## Ces1e Carboxylesterase 1E in Mus musculus

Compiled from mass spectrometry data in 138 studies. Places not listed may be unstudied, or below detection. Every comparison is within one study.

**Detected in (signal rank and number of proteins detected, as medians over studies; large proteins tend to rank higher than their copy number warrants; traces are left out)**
* seminal vesicle [#260 of 560 (1 study)]
* liver [#1000 of 4500 (85 studies, middle half 840 to 1300)]
* hepatocytes [#1100 of 4900 (4 studies, 620 to 1500)]
* sperm [#1300 of 3800 (2 studies, 750 to 1900)]
* kidney tubules [#1900 of 6100 (2 studies, 1800 to 2000)]
* mammary xenograft tumor (Homo sapiens with Mus musculus) [#2700 of 8100 (1 study)]
* alveolar type 2 cells [#1800 of 3700 (1 study)]
* urine [#1300 of 2000 (1 study)]
* kidney [#2300 of 5800 (18 studies, middle half 1800 to 3000)]
* pancreas [#2700 of 7400 (2 studies, 2300 to 3200)]
* intestine [#2200 of 4500 (3 studies, 1300 to 3600)]
* colon (Mus musculus with Citrobacter rodentium) [#2500 of 4700 (1 study)]
* colon epithelial cells [#3100 of 6800 (3 studies, 2600 to 4400)]
* intestinal epithelial cells [#3400 of 7300 (1 study)]
* sublingual gland [#2600 of 3900 (1 study)]
* glomerulus [#3300 of 6200 (2 studies, 2100 to 4600)]
* colon epithelium (Mus musculus with Citrobacter rodentium) [#3500 of 6300 (1 study)]
* epididymal white adipose tissue [#3000 of 4400 (1 study)]
* jejunum [#4200 of 7600 (2 studies, 3600 to 4900)]
* small intestine [#4000 of 6000 (2 studies, 3300 to 4600)]
* lung [#4800 of 7300 (4 studies, 3200 to 5900)]
* large intestine [#5000 of 7300 (1 study)]

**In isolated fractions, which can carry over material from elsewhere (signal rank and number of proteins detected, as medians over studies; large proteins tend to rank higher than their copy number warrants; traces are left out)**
* primary hepatocytes, culture medium [#460 of 2900 (1 study)]
* liver, cytoplasm [#880 of 6600 (1 study)]
* liver, mitochondria [#550 of 2500 (2 studies, 290 to 800)]
* liver, post-nuclear supernatant [#760 of 3800 (1 study)]
* primary hepatocytes, insoluble fraction [#620 of 2200 (1 study)]

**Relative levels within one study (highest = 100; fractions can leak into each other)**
* liver 100, kidney 33, brain 14
* kidney 100
* liver 100, kidney 34, brain 9
* liver 100, kidney 30, small intestine 23, large intestine 14, down to stomach 7

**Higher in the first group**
* cecum of adult female C57BL/6J mice; germ-free vs conventional microbiota: 6x (n=7)
* mini-gut organoids grown from mouse Lgr5+ intestinal stem cells in Matrigel; differentiated enterocyte-like state (Wnt inhibition with IWP-2) vs crypt-like state (Wnt stimulation with CHIR99021): 13x (n=3)
* mini-gut organoids grown in Matrigel from mouse Lgr5+ intestinal stem cells; differentiated (Wnt inhibition, IWP-2) vs crypt-like (Wnt stimulation, CHIR99021): 13x (n=3)
* small intestinal organoids from VillinCreER T2 Cdk8 flox/flox Cdk19 knockout mice; 4-OHT-induced Cdk8 deletion (Cdk8/19 knockout) vs ethanol vehicle: 2.2x (n=3)
* kidney of C57BL/6J mice; 4 weeks vs 1 week of age: 2.1x (n=10)
* liver of male C57BL/6 mice; NPLC0393 vs no NPLC0393, both with CCl4: 1.6x (n=3)
* liver of adult Nr3c1 fl/fl mice; hepatocyte GR knockout vs GFP control, unfed at zeitgeber time 12: 1.7x (n=6)
* liver of adult Nr3c1 fl/fl mice; hepatocyte GR knockout vs GFP control, fed at zeitgeber time 18: 1.7x (n=6)
* liver of C57BL/6J mice; 4 weeks vs 1 week of age: 2.5x (n=10)
* liver of female Lal-/- (lysosomal acid lipase-deficient) mice; lanifibranor (30 mg/kg, 21 days) vs vehicle: 3x (n=4)
* small intestinal crypts of young mice; dietary restriction vs ad libitum feeding: 2.9x (n=4)

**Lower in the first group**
* isolated colonic epithelial cells of mice; epithelial Dhps deletion vs floxed control, both infected with Citrobacter rodentium: 3.9x (n=3)
* EpCAM+ colonic epithelial cells sorted from distal colon of C57BL/6 mice; wild-type C. rodentium-attached cells (6 dpi) vs uninfected: 1.3x (n=3)
* distal colon of mice; treated vs untreated: 1.5x (n=8)
* kidney of adult mice; unilateral ureteral obstruction vs sham operation: quantified only in Sham (n=5)
* mitochondria isolated from liver of adult C3H/HeJ mice; DEN-induced tumor vs saline-treated liver: 3.9x (n=8)
* mitochondria isolated from liver of adult C3H/HeJ mice; DEN-induced tumor vs nontumor tissue of DEN-treated mice: 2.5x (n=9)
* liver of C57BL/6N-background mice; Apc/Smad4 intestinal cancer cachexia vs wild-type littermates, females: 2x (n=2)
* liver of C57BL/6N-background mice; Apc/Smad4 intestinal cancer cachexia vs wild-type littermates, males: 2.6x (n=2)
* liver of BALB/c nude mice; SEKI melanoma xenograft cachexia vs tumour-free controls, females: 2.6x (n=2)
* liver of BALB/c nude mice; SEKI melanoma xenograft cachexia vs tumour-free controls, males: 2.2x (n=2)
* liver of mice fed a choline-deficient, L-amino acid-defined, high-fat diet; CGI-58 ASO vs control ASO, both on CDAHFD: 1.7x (n=6)
* liver of male C57BL/6 mice; CCl4 vs olive oil control: 1.5x (n=3)
* liver of mice; HPRT1 DsiRNA lipid nanoparticles vs no lipid nanoparticles, wild type: 3x (n=3)
* liver of mice; HPRT1 DsiRNA lipid nanoparticles vs no lipid nanoparticles, LDLR knockout: 2.6x (n=3)
* livers of adult female mice after 24 h fasting; hepatocyte Tsc1 knockout vs wild type: 1.3x (n=4)
* livers of adult female mice after 24 h fasting; hepatocyte Tsc1 knockout with RagA GTP vs wild type: 1.6x (n=4)
* liver of mice; advanced NASH (fibrotic) vs normal: 1.7x (n=8)
* liver of mice; Suox knockout vs wild type: 2.7x (n=5)
* liver of mice; liver-specific Lonp1 knockout vs wild type: 4x (n=3)
* liver of adult male CD2F1 mice; C26 tumour-bearing cachexia vs PBS control, both vehicle-treated: 5.2x (n=4)
* liver of mice; long-acting glucagon analogue vs vehicle, chow diet: 1.6x (n=4)
* liver of mice; long-acting glucagon analogue vs vehicle, wild type on high-fat diet: 2.2x (n=4)
* lung tissue of mice; bleomycin-induced fibrosis at day 28 vs healthy day 0: 1.7x (n=4)
* lung of adult C57BL/6J mice; bleomycin (21 days) vs PBS, in wild type: 1.4x (n=3)
* proximal colon of mice; treated vs untreated: 2.4x (n=8)

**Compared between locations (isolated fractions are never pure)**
* Mus musculus; kidney vs brain: 3.7x higher (n=2)
* Mus musculus; Lgr5-high cells vs Lgr5-low cells: 2.5x lower (n=12)
* Mus musculus; liver vs brain: 7.3x higher (n=2)
* Mus musculus liver; pericentric heterochromatin vs whole nuclei, liver: quantified only in liver nuclei (n=3)
* Mus musculus; liver vs brain: 11x higher (n=2)
* Mus musculus membranes; lung vs liver: quantified only in Liver untreated (n=3)